**AOC1 Allene oxide cyclase 1, chloroplastic in Arabidopsis thaliana**

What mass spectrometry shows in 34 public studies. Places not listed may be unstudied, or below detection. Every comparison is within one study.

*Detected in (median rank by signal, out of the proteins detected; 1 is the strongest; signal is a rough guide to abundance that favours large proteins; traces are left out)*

* leaf: no. 720 of 2800 (7 studies, 360 to 1900)
* seedling (Arabidopsis thaliana with Actinacidiphila cocklensis): no. 810 of 2400 (1 study)
* seedling (Arabidopsis thaliana with Actinacidiphila bryophytorum): no. 900 of 2400 (1 study)
* rosette: no. 1300 of 4600 (2 studies, 820 to 1800)
* whole plant: no. 1600 of 4600 (5 studies, 1200 to 4300)
* shoot: no. 1700 of 5200 (4 studies, 130 to 2100)
* root: no. 1600 of 4700 (2 studies, 760 to 2500)
* seedling: no. 2200 of 4700 (7 studies, 780 to 4200)
* leaf epidermis: no. 2500 of 3700 (1 study)

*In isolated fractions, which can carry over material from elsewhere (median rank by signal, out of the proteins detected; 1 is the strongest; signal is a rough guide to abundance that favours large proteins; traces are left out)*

* chloroplasts: no. 84 of 3700 (1 study)
* leaf, thylakoid membranes: no. 210 of 1600 (2 studies, 120 to 300)
* shoot, thylakoids: no. 350 of 2600 (1 study)

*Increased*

* chromatin-enriched fraction of 5-day-old etiolated Arabidopsis thaliana Col-0 seedling shoots | low phosphate with jasmonic acid vs control medium | quantified only in WT low Pi+JA (n=3)
* whole seedlings of Arabidopsis thaliana Col-0 grown 3 days in the dark | 48 h white light vs 0 h (etiolated) | 10x (n=3)
* whole seedlings of Arabidopsis thaliana Col-0 grown 3 days in the dark | 72 h white light vs 0 h (etiolated) | 37x (n=3)
* whole seedlings of Arabidopsis thaliana Col-0 grown 3 days in the dark | 96 h white light vs 0 h (etiolated) | 50x (n=3)
* seedlings of Arabidopsis thaliana Col-0 | 150 mM NaCl for 2 days vs untreated, in Col-0 | 2.6x (n=3)
* 12-day-old Arabidopsis thaliana seedlings | snap33-1 mutant vs wild type | 16x (n=3)
* Arabidopsis thaliana Col-0 plants | nitrogen starvation vs control with nitrogen | 1.7x (n=4)
* Arabidopsis thaliana plants | nitrogen starvation vs control with nitrogen, in atg5 knockout | 1.6x (n=4)
* Arabidopsis thaliana plants | nitrogen starvation vs control with nitrogen, in atg8 nine-gene mutant | 1.7x (n=4)

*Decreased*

* leaves of 28-day-old Arabidopsis thaliana plants | pNHP1 line vs wild type | 1.7x (n=3)
* leaves of 28-day-old Arabidopsis thaliana plants | pNHP2 line vs wild type | 1.6x (n=3)
* shoots of Arabidopsis thaliana seedlings | 48 h phosphate resupply vs continued phosphate starvation | 1.6x (n=4)

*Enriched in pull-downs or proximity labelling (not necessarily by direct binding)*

* anti-GFP pull-downs from three-week-old Arabidopsis thaliana plants | SWP73B-YFP pull-down vs YFP-only control | 2.5x (n=6)